## ADAT2 (tRNA-specific adenosine deaminase 2) in Homo sapiens [Q7Z6V5]

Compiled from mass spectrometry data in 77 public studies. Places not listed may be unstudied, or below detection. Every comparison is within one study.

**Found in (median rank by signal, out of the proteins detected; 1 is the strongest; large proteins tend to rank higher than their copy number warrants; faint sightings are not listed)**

* thymus — no. 1400 of 3100 (1 study)
* trophectoderm-like cells — no. 2900 of 8600 (1 study)
* soleus muscle — no. 2600 of 5800 (1 study)
* imBMEP-A cells — no. 2200 of 3500 (1 study)
* blood platelets — no. 2500 of 4100 (1 study)
* blastocyst — no. 3100 of 5800 (1 study)
* NCI-H929 cells — no. 3700 of 8500 (1 study)
* HEK293 cells — no. 3900 of 8200 (9 studies, middle half 3600 to 4700)
* iPSC-derived macrophages — no. 4200 of 9100 (1 study)
* K562 cells — no. 3700 of 6900 (9 studies, middle half 3200 to 4100)
* JJN-3 cells — no. 4100 of 8400 (1 study)
* HEK293 Flp-In cells — no. 4300 of 8400 (1 study)
* HEK293T cells — no. 4000 of 7300 (9 studies, middle half 3800 to 4300)
* GP2d cells — no. 3900 of 6700 (1 study)
* H460 cells — no. 3900 of 6500 (1 study)
* RC-K8 cells — no. 4300 of 7800 (1 study)
* NALM-6 cells — no. 4400 of 8100 (1 study)
* SUM159PT cells — no. 4000 of 6400 (1 study)
* germinal vesicle oocytes — no. 4000 of 6000 (1 study)
* THP-1 cells — no. 4500 of 7100 (1 study)
* Jurkat cells — no. 4500 of 6800 (3 studies, 3000 to 5400)
* Flp-In 293 cells — no. 4700 of 7700 (1 study)
* HCT116 cells — no. 4600 of 7200 (6 studies, 3300 to 7200)
* AML cells — no. 4500 of 6600 (1 study)
* SW620 cells — no. 4700 of 7200 (1 study)
* OCI-Ly1 cells — no. 5200 of 7900 (1 study)
* induced pluripotent stem cells — no. 5500 of 8800 (2 studies, 4400 to 6600)
* OPM-2 cells — no. 5400 of 8100 (1 study)
* LP-1 cells — no. 5400 of 8100 (1 study)
* Merkel cell carcinoma xenograft tumor (Homo sapiens with Mus musculus) — no. 6500 of 11000 (1 study)
* mobilized peripheral blood CD34+ cells — no. 5700 of 8300 (1 study)
* SNU-C5 cells (Homo sapiens with Escherichia coli) — no. 6400 of 9100 (1 study)
* 1321N1 cells — no. 7200 of 11000 (1 study)
* LS180 cells — no. 7300 of 11000 (1 study)
* SK-MEL-28 cells — no. 7500 of 11000 (1 study)

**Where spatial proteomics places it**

* cytosol — U2OS cells, HEK293 cells
* cytosol, including cytoskeleton — NCI-H322 cells, U251 cells

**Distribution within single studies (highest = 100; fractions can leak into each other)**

* haematopoietic and lymphoid cancer cell lines 100, large intestine cancer cell lines 41, bone cancer cell lines 37, endometrium cancer cell lines 35, down to biliary tract cancer cell lines 14
* SK-BR-3 cells 100, BT-549 cells 78, HCC1937 cells 78, HCC1569 cells 77, down to MCF7 cells 56
* CAL-51 cells 100, T47D cells 92, HCC38 cells 74, SUM149PT cells 69, down to HCC1419 cells 44

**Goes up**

* EBV infection (2 days) vs uninfected, in primary B cells isolated from human peripheral blood and cultured: 1.8-fold (n=3)
* EBV infection (4 days) vs uninfected, in primary B cells isolated from human peripheral blood and cultured: 1.6-fold (n=3)
* EBV infection (7 days) vs uninfected, in primary B cells isolated from human peripheral blood and cultured: 1.5-fold (n=3)
* BRG1 knockout after 8 months vs early time point, in human HCT116 colorectal cancer cells: 1.4-fold (n=2)
* PLD3 knockout vs wild type, in human HMC3 microglia cells: 1.5-fold (n=3)
* iPSC 201B7 vs parental dermal fibroblasts, in human induced pluripotent stem cells 201B7 vs human dermal fibroblasts HDF1388 in culture: 2.5-fold (n=3)
* passage 0 vs day 17 of differentiation, in human induced pluripotent stem cells differentiated into keratinocytes in culture: 2.2-fold (n=5)
* tamoxifen-resistant (TAMR) vs parental, both serum-starved and unstimulated, in human MCF7 breast cancer cells: 2-fold (n=3)
* 5 uM brequinar (7 days) vs DMSO, in human PaTu-8902 pancreatic cancer cells: 1.6-fold (n=3)
* differentiation for 10 days vs undifferentiated, wild type, in human SH-SY5Y neuroblastoma cells: 1.7-fold (n=3)
* SW620 vs SW480 cells, in human SW620 colorectal adenocarcinoma cells vs human SW480 colorectal adenocarcinoma cells: 1.4-fold (n=3)

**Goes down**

* YRDC knockdown vs control knockdown, both in high threonine medium, in human GSC456 glioblastoma stem cells: 2.1-fold (n=4)
* gefitinib-resistant HCC827/GR vs parental HCC827, in human HCC827 lung adenocarcinoma cells: quantified only in HCC827 parental (n=3)
* chronic heat stress 39 °C for 4 days vs 37 °C, wild type, in human HEK293T cells: 1.9-fold (n=3)
* chronic heat stress 39 °C for 4 days vs 37 °C, Hsp90α knockout, in human HEK293T cells: 1.6-fold (n=3)
* venetoclax-azacitidine resistant subline vs parental, in human HL-60 acute myeloid leukemia cells: 1.5-fold (n=4)
* day 1 vs day 0 of neuronal differentiation, in H9 human embryonic stem cells differentiating into induced neurons by NGN2 induction: 1.7-fold (n=2)
* day 2 vs day 0 of neuronal differentiation, in H9 human embryonic stem cells differentiating into induced neurons by NGN2 induction: 2-fold (n=2)
* day 4 vs day 0 of neuronal differentiation, in H9 human embryonic stem cells differentiating into induced neurons by NGN2 induction: 1.9-fold (n=2)
* day 6 vs day 0 of neuronal differentiation, in H9 human embryonic stem cells differentiating into induced neurons by NGN2 induction: 2.2-fold (n=2); this study has 3 more such comparisons
* day 7 of neuronal induction vs undifferentiated iPSCs, in human iPSC-derived cells carrying doxycycline-inducible NGN2, cultured feeder-free: 2.9-fold (n=3)
* day 14 of neuronal induction vs undifferentiated iPSCs, in human iPSC-derived cells carrying doxycycline-inducible NGN2, cultured feeder-free: 2.8-fold (n=3)
* day 17 of differentiation vs day 0, in human induced pluripotent stem cells differentiated into keratinocytes in culture: 2.7-fold (n=5)
* day 3 of neuronal differentiation vs undifferentiated iPSCs, in human KOLF2.1J iPSCs differentiated into neurons in culture: 1.9-fold (n=5)
* day 7 of neuronal differentiation vs undifferentiated iPSCs, in human KOLF2.1J iPSCs differentiated into neurons in culture: 2.9-fold (n=5)
* day 10 of neuronal differentiation vs undifferentiated iPSCs, in human KOLF2.1J iPSCs differentiated into neurons in culture: 2.3-fold (n=5)
* day 14 of neuronal differentiation vs undifferentiated iPSCs, in human KOLF2.1J iPSCs differentiated into neurons in culture: 2.3-fold (n=5); this study has 2 more such comparisons
* 10 nM R1881 vs ethanol vehicle, in human LNCaP cells grown in charcoal-stripped serum medium: 2.6-fold (n=3)
* long-term estrogen deprivation vs parental regular medium, in human MCF7 breast cancer cells: 1.6-fold (n=3)
* palbociclib (7 days) vs DMSO, in serum-containing medium, in human MDA-MB-231 breast cancer cells: 2.2-fold (n=2)
* RMC-7977 (168 h) vs DMSO, in human PANC-1 pancreatic cancer cells: 1.7-fold (n=3)
* 500 nM brequinar (24 h) vs DMSO, in human PaTu-8988T pancreatic cancer cells: 1.3-fold (n=3)
* 5 uM brequinar (24 h) vs DMSO, in human PaTu-8988T pancreatic cancer cells: 1.6-fold (n=3)
* ZNF217 knockout vs wild type, in human RC-K8 lymphoma cell clones: 1.5-fold (n=4)
* day 8 vs day 0 of neuronal induction, 2D culture, in human ReNcell neural stem cells differentiated into neurons: 2.3-fold (n=2)
* day 18 vs day 0 of neuronal induction, 2D culture, in human ReNcell neural stem cells differentiated into neurons: 2-fold (n=2)
* day 18 vs day 0 of neuronal induction, 3D culture, in human ReNcell neural stem cells differentiated into neurons: 2.3-fold (n=2)

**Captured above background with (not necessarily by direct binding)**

* AMP-Rlig1 pull-down vs bead control, unstressed cells, in pull-downs with recombinant AMP-Rlig1 from lysates of human HEK293 Rlig1-knockout cells vs pull-downs with beads alone from lysates of human HEK293 Rlig1-knockout cells: quantified only in AMP-Rlig1 (n=3)
* K57A-Rlig1 pull-down vs bead control, unstressed cells, in pull-downs with recombinant K57A-Rlig1 from lysates of human HEK293 Rlig1-knockout cells vs pull-downs with beads alone from lysates of human HEK293 Rlig1-knockout cells: quantified only in K57A-Rlig1 (n=3)
* AMP-Rlig1 pull-down vs bead control, menadione-treated cells, in pull-downs with recombinant AMP-Rlig1 from lysates of human HEK293 Rlig1-knockout cells vs pull-downs with beads alone from lysates of human HEK293 Rlig1-knockout cells: 5.5-fold (n=3)
* K57A-Rlig1 pull-down vs bead control, menadione-treated cells, in pull-downs with recombinant K57A-Rlig1 from lysates of human HEK293 Rlig1-knockout cells vs pull-downs with beads alone from lysates of human HEK293 Rlig1-knockout cells: 5.7-fold (n=3)